ytpA Phospholipase YtpA in Bacillus subtilis

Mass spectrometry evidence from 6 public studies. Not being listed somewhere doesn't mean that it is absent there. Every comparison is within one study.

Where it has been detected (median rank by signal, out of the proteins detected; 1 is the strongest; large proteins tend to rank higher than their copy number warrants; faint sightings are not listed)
* spores and germinating cells: no. 430 of 1500 (1 study)
* spores: no. 740 of 1500 (2 studies, 640 to 830)
* pellicle biofilm: no. 1500 of 2500 (1 study)
* cultured cells: no. 1400 of 2200 (1 study)

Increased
* 3% ethanol (60 min) vs untreated, in stressosome deletion strain — Bacillus subtilis PY79 cells with clean deletion of rsbRA-rsbS and all other stressosome components — 6.1× (n=3)
* 3% ethanol (60 min) vs untreated, in rsbRA/rsbS stop-codon strain — Bacillus subtilis PY79 cells with stop codons in rsbRA and rsbS and deletion of other stressosome components — 5.3× (n=3)
* 20 h vs 8 h of biofilm growth — pellicle biofilm of Bacillus subtilis NCIB 3610 — 2× (n=3)
* 32 h vs 8 h of biofilm growth — pellicle biofilm of Bacillus subtilis NCIB 3610 — 1.7× (n=3)